## Canis lupus VASN, Vasorin

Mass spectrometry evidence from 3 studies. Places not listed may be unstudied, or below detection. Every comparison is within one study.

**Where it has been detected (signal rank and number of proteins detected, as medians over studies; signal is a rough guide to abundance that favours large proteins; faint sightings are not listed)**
- cerebrospinal fluid: #550 of 1000 (1 study)

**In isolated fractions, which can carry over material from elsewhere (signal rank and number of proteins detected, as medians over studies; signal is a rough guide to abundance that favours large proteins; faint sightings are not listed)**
- adipose-derived mesenchymal stem cells, culture medium: #230 of 770 (1 study)

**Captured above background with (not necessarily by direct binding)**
- claudin 1 pull-down vs GFP alone [anti-GFP pull-downs from MDCK-C7 cells expressing tagged human claudins or GFP]: 2.7-fold (n=4)
- claudin 15 pull-down vs GFP alone [anti-GFP pull-downs from MDCK-C7 cells expressing tagged human claudins or GFP]: 3.1-fold (n=4)